**Amuc_1498 Laccase domain-containing protein, Akkermansia muciniphila [B2UL47]**

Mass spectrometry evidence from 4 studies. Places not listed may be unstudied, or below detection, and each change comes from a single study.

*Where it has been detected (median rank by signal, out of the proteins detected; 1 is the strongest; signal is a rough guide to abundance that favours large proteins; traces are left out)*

* cultured cells [#380 of 950 (2 studies, 220 to 550)]
* feces (Mus musculus with Bacteroides caecimuris with Akkermansia muciniphila) [#2100 of 3900 (1 study)]

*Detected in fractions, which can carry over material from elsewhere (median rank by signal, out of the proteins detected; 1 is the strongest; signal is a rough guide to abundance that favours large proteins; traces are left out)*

* cultured cells, EV-free supernatant [#150 of 1000 (1 study)]

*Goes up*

* added Akkermansia muciniphila vs Bacteroides caecimuris alone, in control mice — feces of gnotobiotic mice colonized with Bacteroides caecimuris — quantified only in wild type, +Akkermansia (n=6)
* added Akkermansia muciniphila vs Bacteroides caecimuris alone, in Hsp60-deleted mice — feces of gnotobiotic mice colonized with Bacteroides caecimuris — quantified only in Hsp60 deletion, +Akkermansia (n=6)

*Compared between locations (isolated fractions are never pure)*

* extracellular vesicles vs EV-free supernatant — secreted fractions of Akkermansia muciniphila culture medium — 170× lower (n=3)